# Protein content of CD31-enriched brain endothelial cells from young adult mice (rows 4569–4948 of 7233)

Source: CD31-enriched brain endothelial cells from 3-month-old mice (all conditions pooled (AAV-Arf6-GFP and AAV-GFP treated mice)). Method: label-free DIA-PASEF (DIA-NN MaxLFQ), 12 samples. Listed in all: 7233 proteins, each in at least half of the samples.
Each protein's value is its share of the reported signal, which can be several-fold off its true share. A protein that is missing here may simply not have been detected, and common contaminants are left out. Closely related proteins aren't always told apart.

| Symbol | Description | Abundance (ppm) |
| --- | --- | --- |
| Ube2b | Ubiquitin-conjugating enzyme E2 B | 19 |
| Slc35f6 | Solute carrier family 35 member F6 | 19 |
| Akap11 | A kinase (PRKA) anchor protein 11 | 19 |
| Mcat | Malonyl-CoA-acyl carrier protein transacylase, mitochondrial | 19 |
| Opalin | Opalin | 19 |
| Ndel1 | Nuclear distribution protein nudE-like 1 | 19 |
| Hpx | Hemopexin | 19 |
| Pgam5 | Serine/threonine-protein phosphatase PGAM5, mitochondrial | 19 |
| Fam3c | Protein FAM3C | 19 |
| Ehbp1l1 | EH domain-binding protein 1-like protein 1 | 19 |
| Ankmy2 | Ankyrin repeat and MYND domain-containing protein 2 | 19 |
| Clcc1 | Chloride channel CLIC-like protein 1 | 19 |
| Ube2z | Ubiquitin-conjugating enzyme E2 Z | 19 |
| Npr1 | Atrial natriuretic peptide receptor 1 | 19 |
| Ift81 | Intraflagellar transport protein 81 homolog | 19 |
| Wwc2 | Protein WWC2 | 19 |
| Fam98c | Family with sequence similarity 98, member C | 19 |
| Tbc1d5 | TBC1 domain family member 5 | 19 |
| Vps39 | Vam6/Vps39-like protein | 19 |
| SWISS-PROT:P04258 |  | 19 |
| Ctcf | Transcriptional repressor CTCF | 19 |
| Mcc | Mutated in colorectal cancers | 19 |
| Clip2 | CAP-Gly domain-containing linker protein 2 | 19 |
| Crbn | Protein cereblon | 19 |
| Gabrg2 | Gamma-aminobutyric acid receptor subunit gamma-2 | 19 |
| Ift80 | Intraflagellar transport protein 80 homolog | 19 |
| Dhrs13 | Dehydrogenase/reductase SDR family member 13 | 19 |
| Ggcx | Vitamin K-dependent gamma-carboxylase | 19 |
| Srp9 | Signal recognition particle 9 kDa protein | 19 |
| Ylpm1 | YLP motif-containing protein 1 | 19 |
| Adgre5 | Adhesion G protein-coupled receptor E5 | 19 |
| Stk25 | Serine/threonine-protein kinase 25 | 19 |
| Mtif2 | Translation initiation factor IF-2, mitochondrial | 19 |
| F5 | Coagulation factor V | 19 |
| Adnp | Activity-dependent neuroprotector homeobox protein | 19 |
| Heg1 | Protein HEG homolog 1 | 19 |
| Gnpat | Dihydroxyacetone phosphate acyltransferase | 19 |
| Trmt5 | tRNA (guanine(37)-N(1))-methyltransferase | 19 |
| Csl | Citrate synthase | 19 |
| Entpd5 | Ectonucleoside triphosphate diphosphohydrolase 5 | 19 |
| Bcat1 | Branched-chain-amino-acid aminotransferase, cytosolic | 19 |
| Uap1 | UDP-N-acetylhexosamine pyrophosphorylase | 19 |
| Cog2 | Conserved oligomeric Golgi complex subunit 2 | 19 |
| Cnot10 | CCR4-NOT transcription complex subunit 10 | 19 |
| Ctdp1 | RNA polymerase II subunit A C-terminal domain phosphatase | 19 |
| Wipf3 | WAS/WASL-interacting protein family member 3 | 19 |
| Dmap1 | DNA methyltransferase 1-associated protein 1 | 19 |
| Prkch | Protein kinase C eta type | 19 |
| Tubgcp4 | Gamma-tubulin complex component 4 | 19 |
| Ppp6r2 | Serine/threonine-protein phosphatase 6 regulatory subunit 2 | 19 |
| Ap1g2 | AP-1 complex subunit gamma-like 2 | 19 |
| Ak8 | Adenylate kinase 8 | 19 |
| Rprd1a | Regulation of nuclear pre-mRNA domain-containing protein 1A | 19 |
| Mier1 | Mesoderm induction early response protein 1 | 19 |
| Renbp | N-acylglucosamine 2-epimerase | 19 |
| Gabarap | Gamma-aminobutyric acid receptor-associated protein | 19 |
| Pi4kb | Phosphatidylinositol 4-kinase beta | 19 |
| Cyp4f16 | Cytochrome P450, family 4, subfamily f, polypeptide 17 | 19 |
| Parp3 | Protein mono-ADP-ribosyltransferase PARP3 | 19 |
| Nipa1 | Magnesium transporter NIPA1 | 19 |
| Znf148 | Zinc finger protein 148 | 19 |
| IntS13 | Integrator complex subunit 13 | 19 |
| Inpp4b | Type II inositol 3,4-bisphosphate 4-phosphatase | 19 |
| Commd6 | COMM domain-containing protein 6 | 19 |
| Atp13a5 | Probable cation-transporting ATPase 13A5 | 18 |
| Mtss1 | Protein MTSS 1 | 18 |
| Inppl1 | Phosphatidylinositol 3,4,5-trisphosphate 5-phosphatase 2 | 18 |
| Gca | Grancalcin | 18 |
| Tango2 | Transport and Golgi organization 2 homolog | 18 |
| Sms | Spermine synthase | 18 |
| Porcn | Protein-serine O-palmitoleoyltransferase porcupine | 18 |
| SWISS-PROT:Q01546 |  | 18 |
| Vps33a | Vacuolar protein sorting-associated protein 33A | 18 |
| Dnah11 | Dynein, axonemal, heavy chain 11 | 18 |
| Rictor | Rapamycin-insensitive companion of mTOR | 18 |
| Scamp4 | Secretory carrier-associated membrane protein 4 | 18 |
| Pak1ip1 | p21-activated protein kinase-interacting protein 1 | 18 |
| Gpt2 | Alanine aminotransferase 2 | 18 |
| Mrps16 | Small ribosomal subunit protein bS16m | 18 |
| Pum1 | Pumilio homolog 1 | 18 |
| Nt5m | 5'(3')-deoxyribonucleotidase, mitochondrial | 18 |
| Slc12a6 | Solute carrier family 12 member 6 | 18 |
| Ggct | Gamma-glutamylcyclotransferase | 18 |
| Cdk7 | Cyclin-dependent kinase 7 | 18 |
| Ado | 2-aminoethanethiol dioxygenase | 18 |
| TREMBL:Q2KJF1 |  | 18 |
| Nfkbia | NF-kappa-B inhibitor alpha | 18 |
| Glt28d2 | N-acetylglucosaminyldiphosphodolichol N-acetylglucosaminyltransferase | 18 |
| Srek1 | Splicing regulatory glutamine/lysine-rich protein 1 | 18 |
| Ptrhd1 | Putative peptidyl-tRNA hydrolase PTRHD1 | 18 |
| Tmem223 | Transmembrane protein 223 | 18 |
| Aldh1l2 | Mitochondrial 10-formyltetrahydrofolate dehydrogenase | 18 |
| St6galnac3 | Alpha-N-acetylgalactosaminide alpha-2,6-sialyltransferase 3 | 18 |
| Gpatch11 | G patch domain-containing protein 11 | 18 |
| Madd | MAP kinase-activating death domain protein | 18 |
| Ubxn11 | UBX domain-containing protein 11 | 18 |
| Sf3b4 | Splicing factor 3B subunit 4 | 18 |
| Cfap36 | Cilia- and flagella-associated protein 36 | 18 |
| Elmod2 | ELMO domain-containing protein 2 | 18 |
| Ndrg4 | Protein NDRG4 | 18 |
| Zc3h4 | Zinc finger CCCH domain-containing protein 4 | 18 |
| Bbs9 | Protein PTHB1 | 18 |
| Grm3 | Metabotropic glutamate receptor 3 | 18 |
| Dbn1 | Drebrin | 18 |
| Rpl37a | Large ribosomal subunit protein eL43 | 18 |
| Pcid2 | PCI domain-containing protein 2 | 18 |
| Mad1l1 | Mitotic spindle assembly checkpoint protein MAD1 | 18 |
| Arhgef11 | Rho guanine nucleotide exchange factor (GEF) 11 | 18 |
| Fam50a | Protein FAM50A | 18 |
| Aifm3 | Apoptosis-inducing factor 3 | 18 |
| Abca1 | Phospholipid-transporting ATPase ABCA1 | 18 |
| Rwdd1 | RWD domain-containing protein 1 | 18 |
| Plxna2 | Plexin-A2 | 18 |
| Tfb1m | Dimethyladenosine transferase 1, mitochondrial | 18 |
| Foxk1 | Forkhead box protein K1 | 18 |
| Kdr | Vascular endothelial growth factor receptor 2 | 18 |
| Hdac7 | Histone deacetylase 7 | 18 |
| Arhgef5 | Rho guanine nucleotide exchange factor 5 | 18 |
| Ppp2r2d | Serine/threonine-protein phosphatase 2A 55 kDa regulatory subunit B delta isoform | 18 |
| Gabbr1 | Gamma-aminobutyric acid type B receptor subunit 1 | 18 |
| Sash1 | SAM and SH3 domain-containing protein 1 | 18 |
| Ubp1 | Upstream-binding protein 1 | 18 |
| Chd2 | Chromodomain-helicase-DNA-binding protein 2 | 18 |
| Lrch4 | Leucine-rich repeat and calponin homology domain-containing protein 4 | 18 |
| Rufy3 | Protein RUFY3 | 18 |
| Atrx | Transcriptional regulator ATRX | 18 |
| Chmp1a | Charged multivesicular body protein 1a | 18 |
| Rap2a | Ras-related protein Rap-2a | 18 |
| Casp8 | Caspase-8 | 18 |
| Ccpg1 | Cell cycle progression protein 1 | 18 |
| Pnma8b | PNMA family member 8B | 18 |
| Bacc1 | BPTF-associated chromatin complex component 1 | 18 |
| Eloa | Elongin-A | 18 |
| Larp7 | La-related protein 7 | 18 |
| Anapc4 | Anaphase-promoting complex subunit 4 | 18 |
| Ift20 | Intraflagellar transport protein 20 homolog | 18 |
| Rngtt | mRNA-capping enzyme | 18 |
| Dut | Deoxyuridine 5'-triphosphate nucleotidohydrolase | 18 |
| Nol9 | Polynucleotide 5'-hydroxyl-kinase NOL9 | 18 |
| Pter | N-acetyltaurine hydrolase | 18 |
| Fam13c | Protein FAM13C | 18 |
| Ptpn21 | Tyrosine-protein phosphatase non-receptor type 21 | 18 |
| Copz2 | Coatomer subunit zeta-2 | 18 |
| Rbms2 | RNA-binding motif, single-stranded-interacting protein 2 | 18 |
| Rasgrp2 | RAS guanyl-releasing protein 2 | 18 |
| Tubgcp2 | Gamma-tubulin complex component 2 | 18 |
| Zic2 | Zinc finger protein ZIC 2 | 18 |
| Cnot9 | CCR4-NOT transcription complex subunit 9 | 18 |
| Vcpip1 | Deubiquitinating protein VCPIP1 | 18 |
| Dcp1a | mRNA-decapping enzyme 1A | 18 |
| Ston1 | Stonin-1 | 18 |
| Ddx27 | Probable ATP-dependent RNA helicase DDX27 | 18 |
| Shoc2 | Leucine-rich repeat protein SHOC-2 | 18 |
| Iba57 | Iron-sulfur cluster assembly factor IBA57, mitochondrial | 18 |
| Vps37c | Vacuolar protein sorting-associated protein 37C | 18 |
| Stat2 | Signal transducer and activator of transcription 2 | 18 |
| Alg11 | GDP-Man:Man(3)GlcNAc(2)-PP-Dol alpha-1,2-mannosyltransferase | 18 |
| Fam107b | Protein FAM107B | 18 |
| Cwf19l1 | CWF19-like protein 1 | 18 |
| Impa2 | Inositol monophosphatase 2 | 18 |
| Trabd | TraB domain-containing protein | 18 |
| Icmt | Protein-S-isoprenylcysteine O-methyltransferase | 18 |
| Hltf | Helicase-like transcription factor | 18 |
| Gcc2 | GRIP and coiled-coil domain-containing protein 2 | 18 |
| Fmnl1 | Formin-like protein 1 | 18 |
| Cog8 | Conserved oligomeric Golgi complex subunit 8 | 18 |
| Pid1 | PTB-containing, cubilin and LRP1-interacting protein | 18 |
| Gkap1 | G kinase-anchoring protein 1 | 18 |
| Scyl3 | Protein-associating with the carboxyl-terminal domain of ezrin | 18 |
| Alkbh3 | Alpha-ketoglutarate-dependent dioxygenase alkB homolog 3 | 18 |
| Crybg3 | Beta/gamma crystallin domain-containing protein 3 | 18 |
| Chlsn | Cholesin | 18 |
| Arhgap25 | Rho GTPase-activating protein 25 | 18 |
| Kif21a | Kinesin-like protein KIF21A | 18 |
| Garre1 | Granule-associated Rac and RHOG effector 1 | 17 |
| Tinagl1 | Tubulointerstitial nephritis antigen-like | 17 |
| Rnf20 | E3 ubiquitin-protein ligase BRE1A | 17 |
| Med14 | Mediator of RNA polymerase II transcription subunit 14 | 17 |
| Prkci | Protein kinase C iota type | 17 |
| Slc25a30/Slc25a14 | Kidney mitochondrial carrier protein 1 | 17 |
| Exosc10 | Exosome complex component 10 | 17 |
| Fhod1 | FH1/FH2 domain-containing protein 1 | 17 |
| Rab20 | Ras-related protein Rab-20 | 17 |
| Nudt8 | Mitochondrial coenzyme A diphosphatase NUDT8 | 17 |
| Pdzd2 | PDZ domain-containing 2 | 17 |
| Kif3b | Kinesin-like protein KIF3B | 17 |
| Ythdc1 | YTH domain-containing protein 1 | 17 |
| Fkbp5 | Peptidyl-prolyl cis-trans isomerase FKBP5 | 17 |
| Tcirg1 | V-type proton ATPase subunit a | 17 |
| Rnf214 | RING finger protein 214 | 17 |
| Plscr4 | Phospholipid scramblase 4 | 17 |
| Rab33b | Ras-related protein Rab-33B | 17 |
| Zdhhc17 | Palmitoyltransferase ZDHHC17 | 17 |
| Dnah6 | Dynein, axonemal, heavy chain 6 | 17 |
| Chd3 | DNA helicase | 17 |
| Aph1a | Gamma-secretase subunit APH-1A | 17 |
| Mark2 | Serine/threonine-protein kinase MARK2 | 17 |
| Pitpnm2 | Membrane-associated phosphatidylinositol transfer protein 2 | 17 |
| Ptpn14 | Tyrosine-protein phosphatase non-receptor type 14 | 17 |
| Slc67a1 | Solute carrier family 22 member 18 | 17 |
| Sorcs2 | VPS10 domain-containing receptor SorCS2 | 17 |
| Antxr1 | Anthrax toxin receptor 1 | 17 |
| Sqle | Squalene monooxygenase | 17 |
| Il33 | Interleukin-33 | 17 |
| Srcin1 | SRC kinase signaling inhibitor 1 | 17 |
| Stat5a/Stat5b | Signal transducer and activator of transcription 5A | 17 |
| Myl11 | Myosin regulatory light chain 11 | 17 |
| Nfix | Nuclear factor 1 X-type | 17 |
| Fn1 | Fibronectin | 17 |
| Snrnp27 | U4/U6.U5 small nuclear ribonucleoprotein 27 kDa protein | 17 |
| Camsap2 | Calmodulin-regulated spectrin-associated protein 2 | 17 |
| Nop9 | Nucleolar protein 9 | 17 |
| Epha4 | Ephrin type-A receptor 4 | 17 |
| Rgl2 | Ral guanine nucleotide dissociation stimulator-like 2 | 17 |
| Rufy2 | RUN and FYVE domain-containing protein 2 | 17 |
| Sult1a1 | Sulfotransferase 1A1 | 17 |
| Agap3 | Arf-GAP with GTPase, ANK repeat and PH domain-containing protein 3 | 17 |
| Magi1 | Membrane-associated guanylate kinase, WW and PDZ domain-containing protein 1 | 17 |
| Luc7l | Putative RNA-binding protein Luc7-like 1 | 17 |
| Syt12 | Synaptotagmin-12 | 17 |
| Ube2o | (E3-independent) E2 ubiquitin-conjugating enzyme UBE2O | 17 |
| Aars2 | Alanine--tRNA ligase, mitochondrial | 17 |
| Mlst8 | Target of rapamycin complex subunit LST8 | 17 |
| Rcor1 | REST corepressor 1 | 17 |
| Rell1 | RELT-like protein 1 | 17 |
| Acot5 | Acyl-coenzyme A thioesterase 5 | 17 |
| Psmb9 | Proteasome subunit beta type-9 | 17 |
| Kcnj10 | ATP-sensitive inward rectifier potassium channel 10 | 17 |
| Als2 | Alsin | 17 |
| Rela | Transcription factor p65 | 17 |
| Pde5a | cGMP-specific 3',5'-cyclic phosphodiesterase | 17 |
| CON236 |  | 17 |
| Inmt | Indolethylamine N-methyltransferase | 17 |
| Dnajb13 | DnaJ homolog subfamily B member 13 | 17 |
| Stn1 | CST complex subunit STN1 | 17 |
| Ckmt2 | Creatine kinase S-type, mitochondrial | 17 |
| Dusp23 | Dual specificity protein phosphatase 23 | 17 |
| Zfyve16 | Zinc finger FYVE domain-containing protein 16 | 17 |
| Pkd2 | Polycystin-2 | 17 |
| Eri3 | ERI1 exoribonuclease 3 | 17 |
| Mobp | Myelin-associated oligodendrocyte basic protein | 17 |
| Ric1 | Guanine nucleotide exchange factor subunit RIC1 | 17 |
| Dynlt1 | Dynein light chain Tctex-type 1 | 17 |
| Ankrd44 | Serine/threonine-protein phosphatase 6 regulatory ankyrin repeat subunit B | 17 |
| Serpine2 | Glia-derived nexin | 17 |
| Mrpl28 | Large ribosomal subunit protein bL28m | 17 |
| Znf598 | E3 ubiquitin-protein ligase ZNF598 | 17 |
| SWISS-PROT:P00735 |  | 17 |
| Hpgds | Hematopoietic prostaglandin D synthase | 17 |
| Nvl | Nuclear valosin-containing protein-like | 17 |
| Plce1 | 1-phosphatidylinositol 4,5-bisphosphate phosphodiesterase epsilon-1 | 17 |
| Bmpr2 | Bone morphogenetic protein receptor type-2 | 17 |
| Coq3 | Ubiquinone biosynthesis O-methyltransferase, mitochondrial | 17 |
| Golph3l | Golgi phosphoprotein 3-like | 17 |
| Usp24 | Ubiquitin carboxyl-terminal hydrolase 24 | 17 |
| Intu | Protein inturned | 17 |
| Clstn1 | Calsyntenin-1 | 17 |
| Ldb3 | LIM domain-binding protein 3 | 17 |
| Ints5 | Integrator complex subunit 5 | 17 |
| Tom1l1 | TOM1-like protein 1 | 17 |
| Dnaaf9 | Dynein axonemal assembly factor 9 | 17 |
| Ggh | Gamma-glutamyl hydrolase | 17 |
| Pf4 | Platelet factor 4 | 17 |
| Slc25a33 | Solute carrier family 25 member 33 | 17 |
| Morf4l1 | Mortality factor 4-like protein 1 | 17 |
| Gmds | GDP-mannose 4,6 dehydratase | 17 |
| Sqstm1 | Sequestosome-1 | 17 |
| Slain2 | SLAIN motif-containing protein 2 | 17 |
| Cemip2 | Cell surface hyaluronidase | 17 |
| Trim16 | Tripartite motif-containing protein 16 | 17 |
| Tmem119 | Transmembrane protein 119 | 17 |
| Acbd6 | Acyl-CoA-binding domain-containing protein 6 | 17 |
| Tbc1d2 | TBC1 domain family member 2A | 17 |
| Celf2 | CUGBP Elav-like family member 2 | 17 |
| Dhrsx | Polyprenol dehydrogenase | 17 |
| Dhx35 | RNA helicase | 17 |
| Sdf2 | Stromal cell-derived factor 2 | 17 |
| Mrgbp | MRG/MORF4L-binding protein | 17 |
| Ctif | CBP80/20-dependent translation initiation factor | 17 |
| Arhgap21 | Rho GTPase-activating protein 21 | 17 |
| Jak1 | Tyrosine-protein kinase JAK1 | 17 |
| Sec61a2 | Protein transport protein Sec61 subunit alpha isoform 2 | 17 |
| Kif1c | Kinesin-like protein KIF1C | 17 |
| Brix1 | Ribosome biogenesis protein BRX1 homolog | 17 |
| Rab4a | Ras-related protein Rab-4A | 17 |
| Tpcn1 | Two pore calcium channel protein 1 | 17 |
| Gne | Bifunctional UDP-N-acetylglucosamine 2-epimerase/N-acetylmannosamine kinase | 17 |
| Alg13 | UDP-N-acetylglucosamine transferase subunit ALG13 | 17 |
| Chtop | Chromatin target of PRMT1 protein | 17 |
| Lss | Lanosterol synthase | 17 |
| Sh3d19 | SH3 domain-containing protein 19 | 16 |
| Med23 | Mediator of RNA polymerase II transcription subunit 23 | 16 |
| Slc7a11 | Cystine/glutamate transporter | 16 |
| Wipf2 | WAS/WASL-interacting protein family member 2 | 16 |
| Ctso | Cathepsin O | 16 |
| Exosc3 | Exosome complex component RRP40 | 16 |
| Mgat5 | Alpha-1,6-mannosylglycoprotein 6-beta-N-acetylglucosaminyltransferase A | 16 |
| Zswim8 | Zinc finger SWIM domain-containing protein 8 | 16 |
| Cdk9 | Cyclin-dependent kinase 9 | 16 |
| Marcksl1 | MARCKS-related protein | 16 |
| Tmem68 | DGAT1/2-independent enzyme synthesizing storage lipids | 16 |
| Rprd2 | Regulation of nuclear pre-mRNA domain-containing protein 2 | 16 |
| Pawr | PRKC apoptosis WT1 regulator protein | 16 |
| Tmem259 | Membralin | 16 |
| Rabl3 | Rab-like protein 3 | 16 |
| Gm20403 | Predicted gene 20403 | 16 |
| Nufip2 | FMR1-interacting protein NUFIP2 | 16 |
| Fbxo3 | F-box only protein 3 | 16 |
| Slc30a6 | Zinc transporter 6 | 16 |
| Igsf1 | Immunoglobulin superfamily member 1 | 16 |
| Pcmtd1 | Protein-L-isoaspartate O-methyltransferase domain-containing protein 1 | 16 |
| Mepce | 7SK snRNA methylphosphate capping enzyme | 16 |
| Dis3l2 | DIS3-like exonuclease 2 | 16 |
| Gorasp1 | Golgi reassembly-stacking protein 1 | 16 |
| Sidt2 | SID1 transmembrane family member 2 | 16 |
| Glipr2 | Golgi-associated plant pathogenesis-related protein 1 | 16 |
| Pigo | GPI ethanolamine phosphate transferase 3, catalytic subunit | 16 |
| Alox5ap | Arachidonate 5-lipoxygenase-activating protein | 16 |
| Mapk8ip3 | C-Jun-amino-terminal kinase-interacting protein 3 | 16 |
| Mars2 | Methionine--tRNA ligase, mitochondrial | 16 |
| Aamdc | Mth938 domain-containing protein | 16 |
| Isoc2b | Isochorismatase domain-containing protein 2B | 16 |
| Ndc1 | Nucleoporin NDC1 | 16 |
| Ppp4r2 | Serine/threonine-protein phosphatase 4 regulatory subunit 2 | 16 |
| Pih1d1 | PIH1 domain-containing protein 1 | 16 |
| Nckipsd | NCK-interacting protein with SH3 domain | 16 |
| Eral1 | GTPase Era, mitochondrial | 16 |
| Acox2 | Peroxisomal acyl-coenzyme A oxidase 2 | 16 |
| Fez2 | Fasciculation and elongation protein zeta-2 | 16 |
| Smg7 | Nonsense-mediated mRNA decay factor SMG7 | 16 |
| Myrip | Rab effector MyRIP | 16 |
| Cln8 | Protein CLN8 | 16 |
| Phf20l1 | PHD finger protein 20-like protein 1 | 16 |
| Mbd2 | Methyl-CpG-binding domain protein 2 | 16 |
| Dnajc2 | DnaJ homolog subfamily C member 2 | 16 |
| Nptx1 | Neuronal pentraxin-1 | 16 |
| Exosc7 | Exosome complex exonuclease RRP42 | 16 |
| Itgb6 | Integrin beta-6 | 16 |
| Larp4b | La-related protein 4B | 16 |
| Or10a3 | Olfactory receptor | 16 |
| Tax1bp1 | Tax1-binding protein 1 homolog | 16 |
| Nelfcd | Negative elongation factor D | 16 |
| Nup50 | Nuclear pore complex protein Nup50 | 16 |
| Znf638 | Zinc finger protein 638 | 16 |
| Dido1 | Death-inducer obliterator 1 | 16 |
| Prkaa2 | 5'-AMP-activated protein kinase catalytic subunit alpha-2 | 16 |
| Dhx36 | ATP-dependent DNA/RNA helicase DHX36 | 16 |
| Tanc1 | Protein TANC1 | 16 |
| Dmac1 | Distal membrane-arm assembly complex protein 1 | 16 |
| Mrps7 | Small ribosomal subunit protein uS7m | 16 |
| Med1 | Mediator of RNA polymerase II transcription subunit 1 | 16 |
| Actr8 | Actin-related protein 8 | 16 |
| Gabra1 | Gamma-aminobutyric acid receptor subunit alpha-1 | 16 |
| Eif2b3 | Eukaryotic translation initiation factor 2B, subunit 3 | 16 |
| Hmox1 | Heme oxygenase 1 | 16 |
| Hint3 | Adenosine 5'-monophosphoramidase HINT3 | 16 |
| Ubr3 | E3 ubiquitin-protein ligase UBR3 | 16 |
| Safb2 | Scaffold attachment factor B2 | 16 |
| Mrpl9 | Large ribosomal subunit protein bL9m | 16 |
| Elmo3 | Engulfment and cell motility protein 3 | 16 |
| Get4 | Golgi to ER traffic protein 4 homolog | 16 |
| Bfar | Bifunctional apoptosis regulator | 16 |
| Ptar1 | Protein prenyltransferase alpha subunit repeat-containing 1 | 16 |
| Pld2 | Phospholipase D2 | 16 |
| Pfdn1 | Prefoldin subunit 1 | 16 |
| Ermn | Ermin | 16 |
| Ccdc43 | Coiled-coil domain-containing protein 43 | 16 |
| Ctdspl2 | CTD small phosphatase-like protein 2 | 16 |
| Pdxp | Chronophin | 16 |
| Cnksr3 | Connector enhancer of kinase suppressor of ras 3 | 16 |
| Dpp9 | Dipeptidyl peptidase 9 | 16 |
| Exd2 | Exonuclease 3'-5' domain-containing protein 2 | 16 |
| Kiaa1671 | Uncharacterized protein KIAA1671 | 16 |
| Vangl2 | Vang-like protein 2 | 16 |
| Ltf | Lactotransferrin | 16 |
| Scaf11 | SR-related CTD-associated factor 11 | 16 |
| Camsap3 | Calmodulin-regulated spectrin-associated protein 3 | 16 |
| Tmem94 | Transmembrane protein 94 | 16 |
| Ttc5 | Tetratricopeptide repeat protein 5 | 16 |
| Tbc1d2b | TBC1 domain family member 2B | 16 |